Proteome differences between human MCF-7 breast cancer cells and HEK293 cells (rows 1–252 of 1515)

This comparison sets the estrogen receptor-positive luminal breast cancer line MCF-7 against HEK293, an embryonic kidney-derived line transformed with adenovirus DNA. Both lines were grown as for the cross-linking experiments and analysed as whole-cell lysates by data-independent acquisition mass spectrometry. The differences therefore reflect the distinct origins and lineages of the two lines, not a treatment.

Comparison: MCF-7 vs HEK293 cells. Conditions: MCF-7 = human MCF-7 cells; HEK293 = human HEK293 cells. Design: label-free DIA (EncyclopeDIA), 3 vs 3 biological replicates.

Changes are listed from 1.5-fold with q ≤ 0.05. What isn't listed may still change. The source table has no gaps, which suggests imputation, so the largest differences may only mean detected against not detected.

Of 2871 proteins compared, 810 were higher and 705 lower in “MCF-7” than in “HEK293”.

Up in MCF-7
MUC1: 240x, 3/3 agree; AGR2: 220x, 3/3 agree; HSPB1: 190x, 3/3 agree; CRIP2: 190x, 3/3 agree; S100P: 170x, 3/3 agree; AKR1C2: 170x, 3/3 agree; FBP1: 140x, 3/3 agree; TFF1: 110x, 3/3 agree; CLIC3: 100x, 3/3 agree; GDPD3: 91x, 3/3 agree; TJP3: 91x, 3/3 agree; UGDH: 81x, 3/3 agree; TSPYL5: 70x, 3/3 agree; STARD10: 70x, 3/3 agree; PCK1: 69x, 3/3 agree; CRABP2: 68x, 3/3 agree; TACSTD2: 62x, 3/3 agree; KRT20: 58x, 3/3 agree; NQO1: 54x, 3/3 agree; FBP2: 49x, 3/3 agree; AKR1C3: 47x, 3/3 agree; NPEPL1: 46x, 3/3 agree; CLDN3: 44x, 3/3 agree; ZNF185: 44x, 3/3 agree; MISP: 44x, 3/3 agree; LAD1: 42x, 3/3 agree; LXN: 41x, 3/3 agree; EPB41L1: 39x, 3/3 agree; AGR3: 38x, 3/3 agree; INPP4B: 35x, 3/3 agree.
OAS1: 35x, 3/3 agree; GATA3: 33x, 3/3 agree; SYTL5: 33x, 3/3 agree; IGSF1: 32x, 3/3 agree; DECR1: 31x, 3/3 agree; MUC5B: 30x, 3/3 agree; MACROD1: 29x, 3/3 agree; PYCARD: 29x, 3/3 agree; MVP: 28x, 3/3 agree; BCAS1: 26x, 3/3 agree; CAPS: 26x, 3/3 agree; CIB1: 26x, 3/3 agree; ISG15: 25x, 3/3 agree; ZNF217: 24x, 3/3 agree; H1-5: 24x, 3/3 agree; SLC25A24: 24x, 3/3 agree; MYOF: 23x, 3/3 agree; ABAT: 23x, 3/3 agree; CYP1B1: 23x, 3/3 agree; DPP7: 23x, 3/3 agree; CA12: 22x, 3/3 agree; ESRP1: 21x, 3/3 agree; KYNU: 21x, 3/3 agree; THEM6: 20x, 3/3 agree; MLPH: 20x, 3/3 agree; GFRA1: 19x, 3/3 agree; ALG2: 19x, 3/3 agree; KRT19: 19x, 3/3 agree; GALNT4: 19x, 3/3 agree; AP1M2: 19x, 3/3 agree.
SELENBP1: 19x, 3/3 agree; S100A14: 18x, 3/3 agree; LLGL2: 18x, 3/3 agree; L1RE1: 18x, 3/3 agree; PPL: 17x, 3/3 agree; MGST1: 17x, 3/3 agree; PCK2: 17x, 3/3 agree; IGFBP2: 17x, 3/3 agree; BDH1: 17x, 3/3 agree; GSN: 16x, 3/3 agree; KRT18: 16x, 3/3 agree; KRT8: 16x, 3/3 agree; CRYBG1: 15x, 3/3 agree; FAM83H: 15x, 3/3 agree; S100A16: 15x, 3/3 agree; EEF1A2: 15x, 3/3 agree; SFN: 14x, 3/3 agree; S100A13: 14x, 3/3 agree; ITGB4: 13x, 3/3 agree; LGALS3: 13x, 3/3 agree; ATP2A3: 13x, 3/3 agree; CPT1A: 12x, 3/3 agree; ABHD11: 12x, 3/3 agree; G6PD: 12x, 3/3 agree; TPD52L1: 12x, 3/3 agree; ACOX3: 12x, 3/3 agree; USP32: 11x, 3/3 agree; VPS50: 11x, 3/3 agree; HID1: 11x, 3/3 agree; RAB22A: 11x, 3/3 agree.
LGALS1: 11x, 3/3 agree; S100A11: 11x, 3/3 agree; ARRB1: 11x, 3/3 agree; CEACAM5: 11x, 3/3 agree; SYTL2: 11x, 3/3 agree; PLEC: 11x, 3/3 agree; FUT8: 11x, 3/3 agree; INF2: 10x, 3/3 agree; ARMCX3: 10x, 3/3 agree; CDH1: 10x, 3/3 agree; IDH2: 9.8x, 3/3 agree; CORO1A: 9.8x, 3/3 agree; NT5C2: 9.7x, 3/3 agree; SPATA20: 9.7x, 3/3 agree; EVPL: 9.3x, 3/3 agree; PPP1R3D: 9.2x, 3/3 agree; TCEAL4: 9.1x, 3/3 agree; BLVRB: 8.9x, 3/3 agree; CTSD: 8.7x, 3/3 agree; MGMT: 8.7x, 3/3 agree; RAB27B: 8.7x, 3/3 agree; NMD3: 8.6x, 3/3 agree; SLC27A2: 8.6x, 3/3 agree; TATDN1: 8.6x, 3/3 agree; TPRN: 8.5x, 3/3 agree; PTGR2: 8.5x, 3/3 agree; MYH14: 8.5x, 3/3 agree; PARP4: 8.4x, 3/3 agree; SH3BGRL: 8.4x, 3/3 agree; NHERF1: 8.3x, 3/3 agree.
TMEM205: 8.3x, 3/3 agree; LACTB: 8.2x, 3/3 agree; CD44: 8.1x, 3/3 agree; STX16: 8x, 3/3 agree; SH3GLB2: 7.8x, 3/3 agree; HEATR6: 7.8x, 3/3 agree.

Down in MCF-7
GSTP1: 170x, 3/3 agree; LIN28B: 130x, 3/3 agree; CKB: 110x, 3/3 agree; CDKN2A: 110x, 3/3 agree; NIBAN1: 80x, 3/3 agree; TP53: 72x, 3/3 agree; LDHB: 71x, 3/3 agree; IGF2BP1: 62x, 3/3 agree.
RCN1: 50x, 3/3 agree; TUBB2B: 43x, 3/3 agree; IGF2BP3: 42x, 3/3 agree; KCTD12: 39x, 3/3 agree; CSRP2: 38x, 3/3 agree; NXN: 34x, 3/3 agree; CPVL: 30x, 3/3 agree; CALD1: 30x, 3/3 agree.
NEFL: 30x, 3/3 agree; IRS4: 25x, 3/3 agree; SEPTIN6: 25x, 2/2 agree; VIM: 25x, 3/3 agree; GPX1: 24x, 3/3 agree; IGF2BP2: 24x, 3/3 agree; CTSZ: 23x, 3/3 agree; CNN3: 21x, 3/3 agree.
AGPS: 19x, 3/3 agree; ANXA1: 17x, 3/3 agree; FSCN1: 17x, 3/3 agree; GSDME: 16x, 3/3 agree; SLC16A1: 16x, 3/3 agree; EPHA7: 15x, 3/3 agree; PLS3: 15x, 3/3 agree; TYMS: 15x, 3/3 agree.
EPB41L3: 14x, 3/3 agree; FKBP10: 14x, 3/3 agree; SCML2: 12x, 3/3 agree; MID1: 12x, 3/3 agree; ALDH1A2: 12x, 3/3 agree; TIMM8B: 12x, 3/3 agree; PABPC4L: 11x, 3/3 agree; PSAT1: 11x, 3/3 agree.
CASP3: 11x, 3/3 agree; PDCD4: 11x, 3/3 agree; TTC38: 11x, 3/3 agree; BLMH: 11x, 3/3 agree; APP: 10x, 3/3 agree; TUBB2A: 10x, 3/3 agree; BAG2: 10x, 3/3 agree; MAP1B: 10x, 3/3 agree.
PGM1: 9.9x, 3/3 agree; PM20D2: 9.9x, 3/3 agree; DPYSL3: 9.5x, 3/3 agree; OPTN: 9.3x, 3/3 agree; DMD: 9.3x, 3/3 agree; PHGDH: 9x, 3/3 agree; UCHL1: 8.9x, 3/3 agree; FTO: 8.7x, 3/3 agree.
WDR62: 8.6x, 3/3 agree; MTAP: 8.5x, 3/3 agree; ANXA6: 8.4x, 3/3 agree; MAPRE2: 8.1x, 3/3 agree; SPAG5: 8x, 3/3 agree; POGLUT2: 8x, 3/3 agree; CRLF3: 7.9x, 3/3 agree; ECI2: 7.7x, 3/3 agree.
ARHGEF2: 7.5x, 3/3 agree; TTYH3: 7.5x, 3/3 agree; UBA3: 7.1x, 3/3 agree; AKR1B1: 7x, 3/3 agree; AKAP12: 6.9x, 3/3 agree; P3H2: 6.8x, 3/3 agree; IFI16: 6.4x, 3/3 agree; CHAF1B: 6.3x, 3/3 agree.
SH3GLB1: 6.1x, 3/3 agree; LBR: 6x, 3/3 agree; GTPBP1: 6x, 3/3 agree; AASDHPPT: 6x, 3/3 agree; USP9Y: 5.9x, 3/3 agree; MDC1: 5.9x, 3/3 agree; PAPOLA: 5.9x, 3/3 agree; ME2: 5.9x, 3/3 agree.
SNX9: 5.8x, 3/3 agree; PLD3: 5.7x, 3/3 agree; OAT: 5.7x, 3/3 agree; MYH10: 5.7x, 3/3 agree; DDX52: 5.5x, 3/3 agree; CFL2: 5.5x, 3/3 agree; QKI: 5.4x, 3/3 agree; DNAJC7: 5.4x, 3/3 agree.
ANKLE2: 5.4x, 3/3 agree; MAP2K4: 5.4x, 3/3 agree; SMCHD1: 5.3x, 3/3 agree; MARCKSL1: 5.2x, 3/3 agree; GLRX: 5.1x, 3/3 agree; DSG2: 5.1x, 3/3 agree; PLOD1: 5x, 3/3 agree; MSN: 5x, 3/3 agree.
TES: 4.9x, 3/3 agree; SUMO2: 4.9x, 3/3 agree; ISYNA1: 4.8x, 3/3 agree; EGLN1: 4.8x, 3/3 agree; NAE1: 4.7x, 3/3 agree; AK6: 4.7x, 3/3 agree; SPDL1: 4.7x, 3/3 agree; PDCD5: 4.6x, 3/3 agree.
SPC24: 4.6x, 3/3 agree; ECHDC1: 4.5x, 3/3 agree; HLA-B: 4.5x, 3/3 agree; NCAPD3: 4.4x, 3/3 agree; CDKN2AIP: 4.4x, 3/3 agree; ATXN10: 4.3x, 3/3 agree; OGFOD1: 4.3x, 3/3 agree; SOD2: 4.3x, 3/3 agree.
CD109: 4.3x, 3/3 agree; ADSL: 4.2x, 3/3 agree; LIG3: 4.2x, 3/3 agree; CDC123: 4.1x, 3/3 agree; CPD: 4.1x, 3/3 agree; PARP1: 4.1x, 3/3 agree; ALDH2: 4.1x, 3/3 agree; RAB9A: 4.1x, 3/3 agree.
PFAS: 4.1x, 3/3 agree; AFDN: 4x, 3/3 agree; FXR2: 4x, 3/3 agree; NPC2: 4x, 3/3 agree; USP9X: 4x, 3/3 agree; KIF11: 4x, 3/3 agree.

Proteins higher in MCF-7 are typical of luminal glandular epithelium, including mucin-1, AGR2, AGR3, the estrogen-responsive trefoil factor 1, claudin-3 and keratin 20. Proteins higher in HEK293 include LIN28B, the IGF2BP RNA-binding proteins, neurofilament light chain, IRS4, creatine kinase B and vimentin, reflecting that line's embryonic and partly neuronal character. CDKN2A is far lower in MCF-7, which carries a deletion of that locus, and p53 is higher in HEK293, where adenoviral E1B protein stabilizes it.